== 5-O-Caffeoylshikimic acid ==

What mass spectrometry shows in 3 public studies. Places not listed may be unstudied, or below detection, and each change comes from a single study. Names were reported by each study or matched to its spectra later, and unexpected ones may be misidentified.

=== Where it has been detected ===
fruit (Eriobotrya japonica): 1 study
fruit (Prunus armeniaca): 1 study

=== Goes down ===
phloem of white ash (Fraxinus americana) trees infested by emerald ash borer, sampled in a natural forest | infested gallery phloem vs adjacent uninfested phloem | quantified only in White ash adjacent phloem (n=4)